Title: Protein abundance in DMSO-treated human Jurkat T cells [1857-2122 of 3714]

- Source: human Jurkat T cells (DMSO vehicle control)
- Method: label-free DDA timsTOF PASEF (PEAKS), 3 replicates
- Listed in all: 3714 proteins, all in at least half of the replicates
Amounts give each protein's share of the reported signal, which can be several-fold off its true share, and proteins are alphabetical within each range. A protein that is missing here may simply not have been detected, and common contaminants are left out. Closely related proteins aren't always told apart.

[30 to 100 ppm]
symbol	description
ABI1	Abl interactor 1
ABRAXAS2	BRISC complex subunit Abraxas 2
ACADSB	Short/branched chain specific acyl-CoA dehydrogenase, mitochondrial
ACSF3	Malonate--CoA ligase ACSF3, mitochondrial
ADAM10	Disintegrin and metalloproteinase domain-containing protein 10
ADNP	Activity-dependent neuroprotector homeobox protein
AGL	Glycogen debranching enzyme
ALDH4A1	Delta-1-pyrroline-5-carboxylate dehydrogenase, mitochondrial
AP2A1	AP-2 complex subunit alpha-1
ARFGAP1	ADP-ribosylation factor GTPase-activating protein 1
ARFIP1	Arfaptin-1
ARHGAP15	Rho GTPase-activating protein 15
ARHGAP4	Rho GTPase-activating protein 4
ASNS	Asparagine synthetase [glutamine-hydrolyzing]
ATPAF2	ATP synthase mitochondrial F1 complex assembly factor 2
BABAM2	BRISC and BRCA1-A complex member 2
BAG6	Large proline-rich protein BAG6
BICD2	Protein bicaudal D homolog 2
BRD2	Bromodomain-containing protein 2
CBX1	Chromobox protein homolog 1
CDC26	Anaphase-promoting complex subunit CDC26
CEP55	Centrosomal protein of 55 kDa
CHAF1A	Chromatin assembly factor 1 subunit A
CHCHD2	Coiled-coil-helix-coiled-coil-helix domain-containing protein 2
CHMP2A	Charged multivesicular body protein 2a
CISD2	CDGSH iron-sulfur domain-containing protein 2
CLPB	Mitochondrial disaggregase
COMMD8	COMM domain-containing protein 8
CPSF3	Cleavage and polyadenylation specificity factor subunit 3
CPSF4	Cleavage and polyadenylation specificity factor subunit 4
CTSB	Cathepsin B
CUL3	Cullin-3
DCUN1D1	DCN1-like protein 1
DDAH2	Putative hydrolase DDAH2
DHCR24	Delta(24)-sterol reductase
DHX36	ATP-dependent DNA/RNA helicase DHX36
DLST	Dihydrolipoyllysine-residue succinyltransferase component of 2-oxoglutarate dehydrogenase complex, mitochondrial
DNAJC11	DnaJ homolog subfamily C member 11
DUS3L	tRNA-dihydrouridine(47) synthase [NAD(P)(+)]-like
ENPP4	Bis(5'-adenosyl)-triphosphatase ENPP4
EP400	E1A-binding protein p400
EXOSC3	Exosome complex component RRP40
FAH	Fumarylacetoacetase
FAIM	Fas apoptotic inhibitory molecule 1
FAM107B	Protein FAM107B
FAM162A	Protein FAM162A
FDFT1	Squalene synthase
GABPA	GA-binding protein alpha chain
GAPVD1	GTPase-activating protein and VPS9 domain-containing protein 1
GBF1	Golgi-specific brefeldin A-resistance guanine nucleotide exchange factor 1
GCLM	Glutamate--cysteine ligase regulatory subunit
GINS1	DNA replication complex GINS protein PSF1
GLUL	Glutamine synthetase
GOLGB1	Golgin subfamily B member 1
GRIPAP1	GRIP1-associated protein 1
GRK2	Beta-adrenergic receptor kinase 1
GRK3	G protein-coupled receptor kinase 3
GSK3B	Glycogen synthase kinase-3 beta
GSTM3	Glutathione S-transferase Mu 3
GTF3C3	General transcription factor 3C polypeptide 3
GUK1	Guanylate kinase
HADHB	Trifunctional enzyme subunit beta, mitochondrial
HDAC2	Histone deacetylase 2
HDDC3	Guanosine-3',5'-bis(diphosphate) 3'-pyrophosphohydrolase MESH1
HEXIM1	Protein HEXIM1
HMGCL	Hydroxymethylglutaryl-CoA lyase, mitochondrial
HMGN1	Non-histone chromosomal protein HMG-14
HSPA13	Heat shock 70 kDa protein 13
HSPBP1	Hsp70-binding protein 1
IDE	Insulin-degrading enzyme
KDM1A	Lysine-specific histone demethylase 1A
LRPAP1	Alpha-2-macroglobulin receptor-associated protein
LSM1	U6 snRNA-associated Sm-like protein LSm1
MAD1L1	Mitotic spindle assembly checkpoint protein MAD1
MCMBP	Mini-chromosome maintenance complex-binding protein
MDN1	Midasin
MDP1	Magnesium-dependent phosphatase 1
MED1	Mediator of RNA polymerase II transcription subunit 1
MED8	Mediator of RNA polymerase II transcription subunit 8
MIS18A	Protein Mis18-alpha
MORF4L1	Mortality factor 4-like protein 1
MRPL39	Large ribosomal subunit protein mL39
NAA25	N-alpha-acetyltransferase 25, NatB auxiliary subunit
NAGK	N-acetyl-D-glucosamine kinase
NDUFA4	Cytochrome c oxidase subunit NDUFA4
NDUFS5	NADH dehydrogenase [ubiquinone] iron-sulfur protein 5
NELFA	Negative elongation factor A
NFKB1	Nuclear factor NF-kappa-B p105 subunit
NT5C2	Cytosolic purine 5'-nucleotidase
NVL	Nuclear valosin-containing protein-like
OGT	UDP-N-acetylglucosamine--peptide N-acetylglucosaminyltransferase 110 kDa subunit
PARVG	Gamma-parvin
PELO	Protein pelota homolog
PFKL	ATP-dependent 6-phosphofructokinase, liver type
PPAN	Suppressor of SWI4 1 homolog
PPP1R10	Serine/threonine-protein phosphatase 1 regulatory subunit 10
PQBP1	Polyglutamine-binding protein 1
PRKRA	Interferon-inducible double-stranded RNA-dependent protein kinase activator A
PRMT3	Protein arginine N-methyltransferase 3
PSMD4	26S proteasome non-ATPase regulatory subunit 4
PUS7	Pseudouridylate synthase 7 homolog
PYM1	Partner of Y14 and mago
QNG1	Queuosine 5'-phosphate N-glycosylase/hydrolase
RAB5C	Ras-related protein Rab-5C
RAD18	E3 ubiquitin-protein ligase RAD18
RBM4	RNA-binding protein 4
RDX	Radixin
RECQL	ATP-dependent DNA helicase Q1
REXO2	Oligoribonuclease, mitochondrial
RING1	E3 ubiquitin-protein ligase RING1
RMDN1	Regulator of microtubule dynamics protein 1
RPP40	Ribonuclease P protein subunit p40
RPRD1A	Regulation of nuclear pre-mRNA domain-containing protein 1A
RRP7A	Ribosomal RNA-processing protein 7 homolog A
SBDS	Ribosome maturation protein SBDS
SCRN1	Secernin-1
SDCBP	Syntenin-1
SERPINB8	Serpin B8
SMC5	Structural maintenance of chromosomes protein 5
SPR	Sepiapterin reductase
SSR3	Translocon-associated protein subunit gamma
SSR4	Translocon-associated protein subunit delta
STAMBP	STAM-binding protein
SUPT6H	Transcription elongation factor SPT6
SZRD1	SUZ RNA-binding domain-containing
TBC1D4	TBC1 domain family member 4
TBRG4	FAST kinase domain-containing protein 4
TDP2	Tyrosyl-DNA phosphodiesterase 2
TERF2	Telomeric repeat-binding factor 2
THAP11	THAP domain-containing protein 11
THEMIS	Protein THEMIS
TIA1	Cytotoxic granule associated RNA binding protein TIA1
TIAL1	Nucleolysin TIAR
TLE3	Transducin-like enhancer protein 3
TM9SF3	Transmembrane 9 superfamily member 3
TRMT1L	tRNA (guanine(27)-N(2))-dimethyltransferase
UBE2C	Ubiquitin-conjugating enzyme E2 C
UBE2D1	Ubiquitin-conjugating enzyme E2 D1
UQCRB	Cytochrome b-c1 complex subunit 7
VASP	Vasodilator-stimulated phosphoprotein
VAV3	Guanine nucleotide exchange factor VAV3
VBP1	Prefoldin subunit 3
VPS16	Vacuolar protein sorting-associated protein 16 homolog
VPS26A	Vacuolar protein sorting-associated protein 26A
WASHC2A	WASH complex subunit 2A
WDR26	WD repeat-containing protein 26
ZBED4	Zinc finger BED domain-containing protein 4
ZC3HC1	Zinc finger C3HC-type protein 1
ZNF22	Zinc finger protein 22
ZNF638	Zinc finger protein 638

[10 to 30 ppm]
gene	protein
AHCYL1	S-adenosylhomocysteine hydrolase-like protein 1
AKAP8L	A-kinase anchor protein 8-like
AMPD2	AMP deaminase 2
ANKFY1	Rabankyrin-5
ARFGEF1	Brefeldin A-inhibited guanine nucleotide-exchange protein 1
ARMT1	Damage-control phosphatase ARMT1
ATXN10	Ataxin-10
BACC1	BPTF-associated chromatin complex component 1
BCKDHB	2-oxoisovalerate dehydrogenase subunit beta, mitochondrial
BICD1	Protein bicaudal D homolog 1
CAB39	Calcium-binding protein 39
CCDC6	Coiled-coil domain-containing protein 6
CCZ1	Vacuolar fusion protein CCZ1 homolog
CEPT1	Choline/ethanolaminephosphotransferase 1
CLASP2	CLIP-associating protein 2
CLIP1	CAP-Gly domain-containing linker protein 1
CLPX	ATP-dependent clpX-like chaperone, mitochondrial
CMSS1	Protein CMSS1
COMMD4	COMM domain-containing protein 4
COMMD9	COMM domain-containing protein 9
CYFIP1	Cytoplasmic FMR1-interacting protein 1
DDX20	Probable ATP-dependent RNA helicase DDX20
DDX54	ATP-dependent RNA helicase DDX54
DHCR7	7-dehydrocholesterol reductase
DHX16	Pre-mRNA-splicing factor ATP-dependent RNA helicase DHX16
DNAAF10	Dynein axonemal assembly factor 10
DNAJC21	DnaJ homolog subfamily C member 21
DNPEP	Aspartyl aminopeptidase
DNTTIP2	Deoxynucleotidyltransferase terminal-interacting protein 2
EEA1	Early endosome antigen 1
EIPR1	EARP and GARP complex-interacting protein 1
EXOC1	Exocyst complex component 1
EXOSC10	Exosome complex component 10
EXOSC8	Exosome complex component RRP43
FANCI	Fanconi anemia group I protein
FN3KRP	Ketosamine-3-kinase
GCFC2	Intron Large complex component GCFC2
GGA1	ADP-ribosylation factor-binding protein GGA1
GIMAP6	GTPase IMAP family member 6
GNS	N-acetylglucosamine-6-sulfatase
GSE1	Genetic suppressor element 1
HCCS	Holocytochrome c-type synthase
IMP4	U3 small nucleolar ribonucleoprotein protein IMP4
INTS14	Integrator complex subunit 14
KNSTRN	Small kinetochore-associated protein
LARP7	La-related protein 7
LRBA	Lipopolysaccharide-responsive and beige-like anchor protein
LRRC40	Leucine-rich repeat-containing protein 40
MBD1	Methyl-CpG-binding domain protein 1
MDC1	Mediator of DNA damage checkpoint protein 1
MND1	Meiotic nuclear division protein 1 homolog
MOB1B	MOB kinase activator 1B
MOB4	MOB-like protein phocein
MRGBP	MRG/MORF4L-binding protein
MRPS17	Small ribosomal subunit protein uS17m
MRPS9	Small ribosomal subunit protein uS9m
MTPAP	Poly(A) RNA polymerase, mitochondrial
MYL6B	Myosin light chain 6B
NDUFA7	NADH dehydrogenase [ubiquinone] 1 alpha subcomplex subunit 7
NDUFAF2	NADH dehydrogenase [ubiquinone] 1 alpha subcomplex assembly factor 2
NEK9	Serine/threonine-protein kinase Nek9
NFYB	Nuclear transcription factor Y subunit beta
NRAS	GTPase NRas
ORC2	Origin recognition complex subunit 2
ORC6	Origin recognition complex subunit 6
PAM16	Mitochondrial import inner membrane translocase subunit TIM16
PCIF1	mRNA (2'-O-methyladenosine-N(6)-)-methyltransferase
PECAM1	Platelet endothelial cell adhesion molecule
PEX19	Peroxisomal biogenesis factor 19
PHF14	PHD finger protein 14
PIP4K2C	Phosphatidylinositol 5-phosphate 4-kinase type-2 gamma
POLA1	DNA polymerase alpha catalytic subunit
PPIE	Peptidyl-prolyl cis-trans isomerase E
PPIL4	Peptidyl-prolyl cis-trans isomerase-like 4
PRKAA1	5'-AMP-activated protein kinase catalytic subunit alpha-1
PSMB2	Proteasome subunit beta type-2
PSMB5	Proteasome subunit beta type-5
PSPH	Phosphoserine phosphatase
PTCD3	Small ribosomal subunit protein mS39
PTDSS1	Phosphatidylserine synthase 1
QRSL1	Glutamyl-tRNA(Gln) amidotransferase subunit A, mitochondrial
RBBP5	Retinoblastoma-binding protein 5
RPL22L1	Ribosomal protein eL22-like
SDHB	Succinate dehydrogenase [ubiquinone] iron-sulfur subunit, mitochondrial
SEC23A	Protein transport protein Sec23A
SELL	L-selectin
SETD3	Actin-histidine N-methyltransferase
SH3GLB1	Endophilin-B1
SHCBP1	SHC SH2 domain-binding protein 1
SLC25A22	Mitochondrial glutamate carrier 1
SLC35A4	SLC35A4 upstream open reading frame protein
SLC4A1AP	Kanadaptin
SMAD2	Mothers against decapentaplegic homolog 2
SMARCD1	SWI/SNF-related matrix-associated actin-dependent regulator of chromatin subfamily D member 1
SMARCD2	SWI/SNF-related matrix-associated actin-dependent regulator of chromatin subfamily D member 2
SPCS2	Signal peptidase complex subunit 2
SSNA1	Microtubule nucleation factor SSNA1
STAT1	Signal transducer and activator of transcription 1-alpha/beta
STAU2	Double-stranded RNA-binding protein Staufen homolog 2
SUGP2	SURP and G-patch domain-containing protein 2
SURF6	Surfeit locus protein 6
TASOR	Protein TASOR
THUMPD3	tRNA (guanine(6)-N(2))-methyltransferase THUMP3
TOM1	Target of Myb1 membrane trafficking protein
TPMT	Thiopurine S-methyltransferase
TXN2	Thioredoxin, mitochondrial
UBE2L6	Ubiquitin/ISG15-conjugating enzyme E2 L6
UBE2S	Ubiquitin-conjugating enzyme E2 S
UQCRC1	Cytochrome b-c1 complex subunit 1, mitochondrial
USP22	Ubiquitin carboxyl-terminal hydrolase 22
VPS26B	Vacuolar protein sorting-associated protein 26B
VPS4A	Vacuolar protein sorting-associated protein 4A
WAPL	Wings apart-like protein homolog
YEATS4	YEATS domain-containing protein 4
YJU2	Splicing factor YJU2
ZC3H14	Zinc finger CCCH domain-containing protein 14